Title: FTH1 Ferritin heavy chain in Bos taurus

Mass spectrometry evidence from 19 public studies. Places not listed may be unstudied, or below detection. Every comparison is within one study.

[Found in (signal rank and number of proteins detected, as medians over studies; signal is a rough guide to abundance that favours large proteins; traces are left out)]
• rumen wall | #100 of 560 (1 study)
• cerebral cortex | #170 of 1200 (1 study)
• kidney | #360 of 5200 (1 study)
• testis | #410 of 4400 (1 study)
• liver | #270 of 720 (1 study)
• soft palate epithelial cells (Bos taurus with Foot-and-mouth disease virus) | #490 of 2400 (1 study)
• blood serum | #200 of 400 (1 study)
• submandibular gland | #740 of 3100 (1 study)
• arcuate nucleus | #870 of 4300 (1 study)
• cumulus cells | #620 of 2100 (1 study)
• sperm | #800 of 1700 (3 studies, 370 to 880)
• peripheral blood lymphocytes | #860 of 1900 (1 study)
• rumen epithelium | #1100 of 3000 (1 study)
• anterior pituitary | #1400 of 3800 (1 study)
• myoblasts | #3100 of 4800 (1 study)

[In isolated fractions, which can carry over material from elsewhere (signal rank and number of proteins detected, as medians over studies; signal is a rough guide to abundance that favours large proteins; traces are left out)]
• fetal bovine serum, small extracellular vesicles | #43 of 800 (1 study)
• liver, membranes | #72 of 1000 (1 study)
• seminal plasma, extracellular vesicles | #200 of 1800 (1 study)
• uterine fluid, extracellular vesicles | #430 of 2100 (1 study)

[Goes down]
• small extracellular vesicles isolated by ultracentrifugation from foetal bovine serum; heat inactivation after EV depletion vs no heat inactivation: 11-fold (n=3)